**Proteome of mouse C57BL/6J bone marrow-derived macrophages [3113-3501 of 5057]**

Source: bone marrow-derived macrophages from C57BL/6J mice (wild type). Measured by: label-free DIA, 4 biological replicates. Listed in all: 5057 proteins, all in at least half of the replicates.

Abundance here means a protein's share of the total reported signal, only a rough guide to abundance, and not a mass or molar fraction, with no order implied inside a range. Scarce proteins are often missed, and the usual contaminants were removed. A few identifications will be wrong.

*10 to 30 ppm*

| gene | protein |
| --- | --- |
| Aarsd1 | Alanyl-tRNA editing protein Aarsd1 |
| Adissp | Adipose-secreted signaling protein |
| Agk | Acylglycerol kinase, mitochondrial |
| Alad | Delta-aminolevulinic acid dehydratase |
| Ankrd44 | Serine/threonine-protein phosphatase 6 regulatory ankyrin repeat subunit B |
| Arih1 | E3 ubiquitin-protein ligase ARIH1 |
| Atp6v0d2 | V-type proton ATPase subunit d 2 |
| Bicd2 | Protein bicaudal D homolog 2 |
| Brd2 | Bromodomain-containing protein 2 |
| Cacul1 | CDK2-associated and cullin domain-containing protein 1 |
| Ccdc167 | Coiled-coil domain-containing protein 167 |
| Cerk | Ceramide kinase |
| Chp1 | Calcineurin B homologous protein 1 |
| Cog6 | Conserved oligomeric Golgi complex subunit 6 |
| Cpq | Carboxypeptidase Q |
| Csad | Cysteine sulfinic acid decarboxylase |
| Cstf1 | Cleavage stimulation factor subunit 1 |
| Dcaf13 | DDB1- and CUL4-associated factor 13 |
| Dhdh | Trans-1,2-dihydrobenzene-1,2-diol dehydrogenase |
| Dhodh | Dihydroorotate dehydrogenase (quinone), mitochondrial |
| Dnmt3a | DNA (cytosine-5)-methyltransferase 3A |
| Dnttip2 | Deoxynucleotidyltransferase terminal-interacting protein 2 |
| Emc6 | ER membrane protein complex subunit 6 |
| Epx | Eosinophil peroxidase |
| Fam91a1 | Protein FAM91A1 |
| Fhip2a | FHF complex subunit HOOK interacting protein 2A |
| Ftsj3 | pre-rRNA 2'-O-ribose RNA methyltransferase FTSJ3 |
| Gas6 | Growth arrest-specific protein 6 |
| Gatm | Glycine amidinotransferase, mitochondrial |
| Gnl3 | Guanine nucleotide-binding protein-like 3 |
| Golga4 | Golgin subfamily A member 4 |
| Gstm2 | Glutathione S-transferase Mu 2 |
| Igsf6 | Immunoglobulin superfamily member 6 |
| Ints12 | Integrator complex subunit 12 |
| Irf2bp1 | Interferon regulatory factor 2-binding protein 1 |
| Kif3b | Kinesin-like protein KIF3B |
| Ldlr | Low-density lipoprotein receptor |
| Macrod1 | ADP-ribose glycohydrolase MACROD1 |
| Map4k4 | Mitogen-activated protein kinase kinase kinase kinase 4 |
| Mcat | Malonyl-CoA-acyl carrier protein transacylase, mitochondrial |
| Mrpl55 | Large ribosomal subunit protein mL55 |
| Mrps21 | Small ribosomal subunit protein bS21m |
| Ndufs4 | NADH dehydrogenase [ubiquinone] iron-sulfur protein 4, mitochondrial |
| Nlrx1 | NLR family member X1 |
| Nop53 | Ribosome biogenesis protein NOP53 |
| Nup43 | Nucleoporin Nup43 |
| Pik3cd | Phosphatidylinositol 4,5-bisphosphate 3-kinase catalytic subunit delta isoform |
| Pikfyve | 1-phosphatidylinositol 3-phosphate 5-kinase |
| Pml | Protein PML |
| Pmvk | Phosphomevalonate kinase |
| Pofut1 | GDP-fucose protein O-fucosyltransferase 1 |
| Poglut2 | Protein O-glucosyltransferase 2 |
| Pold2 | DNA polymerase delta subunit 2 |
| Ppp3cb | Serine/threonine-protein phosphatase 2B catalytic subunit beta isoform |
| Prxl2a | Peroxiredoxin-like 2A |
| Ptrhd1 | Putative peptidyl-tRNA hydrolase PTRHD1 |
| Rap2c | Ras-related protein Rap-2c |
| Rbck1 | RanBP-type and C3HC4-type zinc finger-containing protein 1 |
| Rbm5 | RNA-binding protein 5 |
| Retreg3 | Reticulophagy regulator 3 |
| Rfc2 | Replication factor C subunit 2 |
| Rrp9 | U3 small nucleolar RNA-interacting protein 2 |
| Sap130 | Histone deacetylase complex subunit SAP130 |
| Sdc4 | Syndecan-4 |
| Skic8 | Superkiller complex protein 8 |
| Slc25a51 | Mitochondrial nicotinamide adenine dinucleotide transporter SLC25A51 |
| Slc27a1 | Long-chain fatty acid transport protein 1 |
| Slc40a1 | Ferroportin |
| Stag1 | Cohesin subunit SA-1 |
| Svil | Supervillin |
| Synj2bp | Synaptojanin-2-binding protein |
| Tex10 | Testis-expressed protein 10 |
| Tfip11 | Tuftelin-interacting protein 11 |
| Tia1 | Cytotoxic granule associated RNA binding protein TIA1 |
| Tmem104 | Transmembrane protein 104 |
| Tom1l2 | TOM1-like protein 2 |
| Trappc11 | Trafficking protein particle complex subunit 11 |
| Trmt10c | tRNA methyltransferase 10 homolog C |
| Use1 | Vesicle transport protein USE1 |
| Usp4 | Ubiquitin carboxyl-terminal hydrolase 4 |
| Usp47 | Ubiquitin carboxyl-terminal hydrolase 47 |
| Zc3h14 | Zinc finger CCCH domain-containing protein 14 |
| Zdhhc5 | Palmitoyltransferase ZDHHC5 |
| Zfr | Zinc finger RNA-binding protein |

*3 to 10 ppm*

| gene name | name |
| --- | --- |
| Aaas | Aladin |
| Abcf3 | ATP-binding cassette sub-family F member 3 |
| Acot8 | Acyl-coenzyme A thioesterase 8 |
| Acox1 | Peroxisomal acyl-coenzyme A oxidase 1 |
| Acss1 | Acetyl-coenzyme A synthetase 2-like, mitochondrial |
| Acyp1 | Acylphosphatase-1 |
| Adcy7 | Adenylate cyclase type 7 |
| Aifm2 | Ferroptosis suppressor protein 1 |
| Aldh1b1 | Aldehyde dehydrogenase X, mitochondrial |
| Ankrd13a | Ankyrin repeat domain-containing protein 13A |
| Ankrd17 | Ankyrin repeat domain-containing protein 17 |
| Appl2 | DCC-interacting protein 13-beta |
| Aqr | RNA helicase aquarius |
| Araf | Serine/threonine-protein kinase A-Raf |
| Arhgap27 | Rho GTPase-activating protein 27 |
| Arhgef10l | Rho guanine nucleotide exchange factor 10-like protein |
| Arl11 | ADP-ribosylation factor-like protein 11 |
| Armc8 | Armadillo repeat-containing protein 8 |
| Ascc3 | Activating signal cointegrator 1 complex subunit 3 |
| Atg16l1 | Autophagy-related protein 16-1 |
| Atp2b4 | Plasma membrane calcium-transporting ATPase 4 |
| Atpaf1 | ATP synthase mitochondrial F1 complex assembly factor 1 |
| Atxn2 | Ataxin-2 |
| Bccip | BRCA2 and CDKN1A-interacting protein |
| Bckdk | Branched-chain alpha-ketoacid dehydrogenase kinase |
| Bles03 | UPF0696 protein C11orf68 homolog |
| Bloc1s1 | Biogenesis of lysosome-related organelles complex 1 subunit 1 |
| Bod1l | Biorientation of chromosomes in cell division protein 1-like 1 |
| Bri3bp | BRI3-binding protein |
| Btd | Biotinidase |
| Bysl | Bystin |
| Camk1d | Calcium/calmodulin-dependent protein kinase type 1D |
| Casp9 | Caspase-9 |
| Cbx5 | Chromobox protein homolog 5 |
| Ccdc134 | Coiled-coil domain-containing protein 134 |
| Ccdc25 | Coiled-coil domain-containing protein 25 |
| Ccdc50 | Coiled-coil domain-containing protein 50 |
| Ccdc86 | Coiled-coil domain-containing protein 86 |
| Ccm2 | Cerebral cavernous malformations protein 2 homolog |
| Cdc23 | Cell division cycle protein 23 homolog |
| Cdkn1b | Cyclin-dependent kinase inhibitor 1B |
| Cdkn2aip | CDKN2A-interacting protein |
| Cebpa | CCAAT/enhancer-binding protein alpha |
| Cep170 | Centrosomal protein of 170 kDa |
| Cep55 | Centrosomal protein of 55 kDa |
| Cetn3 | Centrin-3 |
| Cfp | Properdin |
| Chchd2 | Coiled-coil-helix-coiled-coil-helix domain-containing protein 2 |
| Chkb | Choline/ethanolamine kinase |
| Cirbp | Cold-inducible RNA-binding protein |
| Clasp1 | CLIP-associating protein 1 |
| Clcn5 | H(+)/Cl(-) exchange transporter 5 |
| Cnpy4 | Protein canopy homolog 4 |
| Coa7 | Cytochrome c oxidase assembly factor 7 |
| Cog2 | Conserved oligomeric Golgi complex subunit 2 |
| Cog4 | Conserved oligomeric Golgi complex subunit 4 |
| Commd6 | COMM domain-containing protein 6 |
| Coq6 | Ubiquinone biosynthesis monooxygenase COQ6, mitochondrial |
| Cox19 | Cytochrome c oxidase assembly protein COX19 |
| Cpsf3 | Cleavage and polyadenylation specificity factor subunit 3 |
| Crnkl1 | Crooked neck-like protein 1 |
| Ctnna1 | Catenin alpha-1 |
| Ctps1 | CTP synthase 1 |
| Ctr9 | RNA polymerase-associated protein CTR9 homolog |
| Ctsg | Cathepsin G |
| Ctu2 | Cytoplasmic tRNA 2-thiolation protein 2 |
| Cul2 | Cullin-2 |
| Cul4b | Cullin-4B |
| Cwc25 | Pre-mRNA-splicing factor CWC25 homolog |
| Cyb5r4 | Cytochrome b5 reductase 4 |
| Czib | CXXC motif containing zinc binding protein |
| Dapk1 | Death-associated protein kinase 1 |
| Dctpp1 | dCTP pyrophosphatase 1 |
| Ddx47 | Probable ATP-dependent RNA helicase DDX47 |
| Dennd10 | DENN domain-containing protein 10 |
| Dhx30 | ATP-dependent RNA helicase DHX30 |
| Dhx36 | ATP-dependent DNA/RNA helicase DHX36 |
| Dis3 | Exosome complex exonuclease RRP44 |
| Dlgap5 | Disks large-associated protein 5 |
| Dmap1 | DNA methyltransferase 1-associated protein 1 |
| Dnajc10 | DnaJ homolog subfamily C member 10 |
| Dpm3 | Dolichol-phosphate mannosyltransferase subunit 3 |
| Dpp9 | Dipeptidyl peptidase 9 |
| Drap1 | Dr1-associated corepressor |
| Echdc1 | Ethylmalonyl-CoA decarboxylase |
| Edc3 | Enhancer of mRNA-decapping protein 3 |
| Eed | Polycomb protein EED |
| Eepd1 | Endonuclease/exonuclease/phosphatase family domain-containing protein 1 |
| Eif3m | Eukaryotic translation initiation factor 3 subunit M |
| Elp3 | Elongator complex protein 3 |
| Ep300 | Histone acetyltransferase p300 |
| Exosc10 | Exosome complex component 10 |
| Exosc4 | Exosome complex component RRP41 |
| Fam114a2 | Protein FAM114A2 |
| Fam98a | Protein FAM98A |
| Fkbp1b | Peptidyl-prolyl cis-trans isomerase FKBP1B |
| Fnta | Protein farnesyltransferase/geranylgeranyltransferase type-1 subunit alpha |
| Foxk1 | Forkhead box protein K1 |
| Fuca1 | Tissue alpha-L-fucosidase |
| Fxn | Frataxin, mitochondrial |
| Fyn | Tyrosine-protein kinase Fyn |
| Fyttd1 | UAP56-interacting factor |
| Gcdh | Glutaryl-CoA dehydrogenase, mitochondrial |
| Ggcx | Vitamin K-dependent gamma-carboxylase |
| Ggt5 | Glutathione hydrolase 5 proenzyme |
| Gid8 | Glucose-induced degradation protein 8 homolog |
| Gk | Glycerol kinase |
| Glt8d1 | Glycosyltransferase 8 domain-containing protein 1 |
| Gnpda2 | Glucosamine-6-phosphate deaminase 2 |
| Golph3l | Golgi phosphoprotein 3-like |
| Gpalpp1 | GPALPP motifs-containing protein 1 |
| Hax1 | HCLS1-associated protein X-1 |
| Hbs1l | HBS1-like protein |
| Hdac6 | Protein deacetylase HDAC6 |
| Hectd1 | E3 ubiquitin-protein ligase HECTD1 |
| Helb | DNA helicase B |
| Hmgn2 | Non-histone chromosomal protein HMG-17 |
| Hspa13 | Heat shock 70 kDa protein 13 |
| Htt | Huntingtin |
| Idi1 | Isopentenyl-diphosphate Delta-isomerase 1 |
| Igf2bp2 | Insulin-like growth factor 2 mRNA-binding protein 2 |
| Igf2r | Cation-independent mannose-6-phosphate receptor |
| Imp4 | U3 small nucleolar ribonucleoprotein protein IMP4 |
| Ints3 | Integrator complex subunit 3 |
| Iqsec1 | IQ motif and SEC7 domain-containing protein 1 |
| Irak3 | Interleukin-1 receptor-associated kinase 3 |
| Irf2bpl | Probable E3 ubiquitin-protein ligase IRF2BPL |
| Irf3 | Interferon regulatory factor 3 |
| Irgq | Immunity-related GTPase family Q protein |
| Iscu | Iron-sulfur cluster assembly enzyme ISCU |
| Isoc2a | Isochorismatase domain-containing protein 2A |
| Isy1 | Pre-mRNA-splicing factor ISY1 homolog |
| Itch | E3 ubiquitin-protein ligase Itchy |
| Itprid2 | Protein ITPRID2 |
| Jagn1 | Protein jagunal homolog 1 |
| Jun | Transcription factor Jun |
| Kdm2a | Lysine-specific demethylase 2A |
| Klc4 | Kinesin light chain 4 |
| Klhdc4 | Kelch domain-containing protein 4 |
| Kpna6 | Importin subunit alpha-7 |
| Krr1 | KRR1 small subunit processome component homolog |
| Lancl2 | LanC-like protein 2 |
| Ldhb | L-lactate dehydrogenase B chain |
| Lrch1 | Leucine-rich repeat and calponin homology domain-containing protein 1 |
| Lrrc8c | Volume-regulated anion channel subunit LRRC8C |
| Maea | E3 ubiquitin-protein transferase MAEA |
| Maf | Transcription factor Maf |
| Man2c1 | Alpha-mannosidase 2C1 |
| Maoa | Amine oxidase [flavin-containing] A |
| Mccc2 | Methylcrotonoyl-CoA carboxylase beta chain, mitochondrial |
| Mcmbp | Mini-chromosome maintenance complex-binding protein |
| Meaf6 | Chromatin modification-related protein MEAF6 |
| Meak7 | MTOR-associated protein MEAK7 |
| Med15 | Mediator of RNA polymerase II transcription subunit 15 |
| Mef2a | Myocyte-specific enhancer factor 2A |
| Mgst1 | Microsomal glutathione S-transferase 1 |
| Micu1 | Calcium uptake protein 1, mitochondrial |
| Mief1 | Mitochondrial dynamics protein MID51 |
| Mindy2 | Ubiquitin carboxyl-terminal hydrolase MINDY-2 |
| Mon2 | Protein MON2 homolog |
| Mrpl22 | Large ribosomal subunit protein uL22m |
| Mrps23 | Small ribosomal subunit protein mS23 |
| Mrps7 | Small ribosomal subunit protein uS7m |
| Mrto4 | mRNA turnover protein 4 homolog |
| Msh2 | DNA mismatch repair protein Msh2 |
| Mta1 | Metastasis-associated protein MTA1 |
| Myom3 | Myomesin-3 |
| Nbeal2 | Neurobeachin-like protein 2 |
| Ncaph | Condensin complex subunit 2 |
| Ncbp3 | Nuclear cap-binding protein subunit 3 |
| Nckipsd | NCK-interacting protein with SH3 domain |
| Ncoa3 | Nuclear receptor coactivator 3 |
| Ndufs6 | NADH dehydrogenase [ubiquinone] iron-sulfur protein 6, mitochondrial |
| Nfyc | Nuclear transcription factor Y subunit gamma |
| Nhsl3 | NHS-like protein 3 |
| Nop14 | Nucleolar protein 14 |
| Nosip | Nitric oxide synthase-interacting protein |
| Nr3c1 | Glucocorticoid receptor |
| Nrf1 | Nuclear respiratory factor 1 |
| Ntan1 | Protein N-terminal asparagine amidohydrolase |
| Nup133 | Nuclear pore complex protein Nup133 |
| Nup210 | Nuclear pore membrane glycoprotein 210 |
| Ophn1 | Oligophrenin-1 |
| Pacs2 | Phosphofurin acidic cluster sorting protein 2 |
| Pbrm1 | Protein polybromo-1 |
| Pcid2 | PCI domain-containing protein 2 |
| Pdcd11 | Protein RRP5 homolog |
| Pdcl3 | Phosducin-like protein 3 |
| Pdp1 | [Pyruvate dehydrogenase [acetyl-transferring]]-phosphatase 1, mitochondrial |
| Pggt1b | Geranylgeranyl transferase type-1 subunit beta |
| Phc2 | Polyhomeotic-like protein 2 |
| Phf6 | PHD finger protein 6 |
| Pla2g7 | Platelet-activating factor acetylhydrolase |
| Plekhm1 | Pleckstrin homology domain-containing family M member 1 |
| Pola1 | DNA polymerase alpha catalytic subunit |
| Pola2 | DNA polymerase alpha subunit B |
| Pold3 | DNA polymerase delta subunit 3 |
| Pole3 | DNA polymerase epsilon subunit 3 |
| Polr1c | DNA-directed RNA polymerases I and III subunit RPAC1 |
| Polr2d | DNA-directed RNA polymerase II subunit RPB4 |
| Ppp1r10 | Serine/threonine-protein phosphatase 1 regulatory subunit 10 |
| Ppp1r2 | Protein phosphatase inhibitor 2 |
| Prkar2a | cAMP-dependent protein kinase type II-alpha regulatory subunit |
| Prkar2b | cAMP-dependent protein kinase type II-beta regulatory subunit |
| Prmt3 | Protein arginine N-methyltransferase 3 |
| Prpf38a | Pre-mRNA-splicing factor 38A |
| Prps1 | Ribose-phosphate pyrophosphokinase 1 |
| Prpsap1 | Phosphoribosyl pyrophosphate synthase-associated protein 1 |
| Pstpip2 | Proline-serine-threonine phosphatase-interacting protein 2 |
| Ptcd3 | Small ribosomal subunit protein mS39 |
| Ptgs1 | Prostaglandin G/H synthase 1 |
| Pum3 | Pumilio homolog 3 |
| Q91WD4 | UPF0415 protein C7orf25 homolog |
| Rab12 | Ras-related protein Rab-12 |
| Rab22a | Ras-related protein Rab-22A |
| Rab3d | Ras-related protein Rab-3D |
| Rab4b | Ras-related protein Rab-4B |
| Rabggtb | Geranylgeranyl transferase type-2 subunit beta |
| Rap2a | Ras-related protein Rap-2a |
| Rb1 | Retinoblastoma-associated protein |
| Rbbp6 | E3 ubiquitin-protein ligase RBBP6 |
| Rbm26 | RNA-binding protein 26 |
| Rfc4 | Replication factor C subunit 4 |
| Rfc5 | Replication factor C subunit 5 |
| Rgs14 | Regulator of G-protein signaling 14 |
| Rnf20 | E3 ubiquitin-protein ligase BRE1A |
| Rnf31 | E3 ubiquitin-protein ligase RNF31 |
| Rraga | Ras-related GTP-binding protein A |
| RtcA | RNA 3'-terminal phosphate cyclase |
| Rtf2 | Replication termination factor 2 |
| Sag | S-arrestin |
| Sbf1 | Myotubularin-related protein 5 |
| Scaf8 | SR-related and CTD-associated factor 8 |
| Selenok | Selenoprotein K |
| Selenos | Selenoprotein S |
| Serpinb1a | Leukocyte elastase inhibitor A |
| Sfr1 | Swi5-dependent recombination DNA repair protein 1 homolog |
| Sft2d3 | Vesicle transport protein SFT2C |
| Sigmar1 | Sigma non-opioid intracellular receptor 1 |
| Slc12a4 | Solute carrier family 12 member 4 |
| Slc29a1 | Equilibrative nucleoside transporter 1 |
| Slc38a7 | Sodium-coupled neutral amino acid transporter 7 |
| Slc7a6os | Probable RNA polymerase II nuclear localization protein SLC7A6OS |
| Smad5 | Mothers against decapentaplegic homolog 5 |
| Smarcb1 | SWI/SNF-related matrix-associated actin-dependent regulator of chromatin subfamily B member 1 |
| Smndc1 | Survival of motor neuron-related-splicing factor 30 |
| Smpdl3b | Acid sphingomyelinase-like phosphodiesterase 3b |
| Snrnp40 | U5 small nuclear ribonucleoprotein 40 kDa protein |
| Snrpc | U1 small nuclear ribonucleoprotein C |
| Spag7 | Sperm-associated antigen 7 |
| Speg | Striated muscle-specific serine/threonine-protein kinase |
| Srpk2 | SRSF protein kinase 2 |
| Stam | Signal transducing adapter molecule 1 |
| Stambp | STAM-binding protein |
| Stx3 | Syntaxin-3 |
| Stx6 | Syntaxin-6 |
| Tbc1d2 | TBC1 domain family member 2A |
| Tbc1d2b | TBC1 domain family member 2B |
| Tbcd | Tubulin-specific chaperone D |
| Tep1 | Telomerase protein component 1 |
| Thoc5 | THO complex subunit 5 homolog |
| Timm17a | Mitochondrial import inner membrane translocase subunit Tim17-A |
| Tjp2 | Tight junction protein 2 |
| Tm7sf3 | Transmembrane 7 superfamily member 3 |
| Tmem115 | Transmembrane protein 115 |
| Tmem135 | Transmembrane protein 135 |
| Tmtc3 | Protein O-mannosyl-transferase TMTC3 |
| Tmx4 | Thioredoxin-related transmembrane protein 4 |
| Tnfrsf1b | Tumor necrosis factor receptor superfamily member 1B |
| Tp53rkb | EKC/KEOPS complex subunit Tp53rkb |
| Tra2a | Transformer-2 protein homolog alpha |
| Trappc6b | Trafficking protein particle complex subunit 6B |
| Trim21 | E3 ubiquitin-protein ligase TRIM21 |
| Tsc22d4 | TSC22 domain family protein 4 |
| Tsfm | Elongation factor Ts, mitochondrial |
| Tssc4 | U5 small nuclear ribonucleoprotein TSSC4 |
| Ttc38 | Tetratricopeptide repeat protein 38 |
| Tut7 | Terminal uridylyltransferase 7 |
| Tyk2 | Non-receptor tyrosine-protein kinase TYK2 |
| Ube2h | Ubiquitin-conjugating enzyme E2 H |
| Ube2o | (E3-independent) E2 ubiquitin-conjugating enzyme UBE2O |
| Unc13d | Protein unc-13 homolog D |
| Uqcc2 | Ubiquinol-cytochrome c reductase complex assembly factor 2 |
| Vma12 | Vacuolar ATPase assembly protein VMA12 |
| Vps37a | Vacuolar protein sorting-associated protein 37A |
| Vps52 | Vacuolar protein sorting-associated protein 52 homolog |
| Wasl | Actin nucleation-promoting factor WASL |
| Wdfy3 | WD repeat and FYVE domain-containing protein 3 |
| Wdr26 | WD repeat-containing protein 26 |
| Wdr43 | WD repeat-containing protein 43 |
| Wdr48 | WD repeat-containing protein 48 |
| Wdr5 | WD repeat-containing protein 5 |
| Wdr7 | WD repeat-containing protein 7 |
| Xrcc1 | DNA repair protein XRCC1 |
| Xrn1 | 5'-3' exoribonuclease 1 |
| Yipf6 | Protein YIPF6 |
| Ylpm1 | YLP motif-containing protein 1 |
| Zc3h13 | Zinc finger CCCH domain-containing protein 13 |
| Zeb2 | Zinc finger E-box-binding homeobox 2 |
| Zfand2b | AN1-type zinc finger protein 2B |
| Zfand6 | AN1-type zinc finger protein 6 |
| Zfx | Zinc finger X-chromosomal protein |
| Zmat2 | Zinc finger matrin-type protein 2 |
| Znf622 | Cytoplasmic 60S subunit biogenesis factor ZNF622 |
| Znf638 | Zinc finger protein 638 |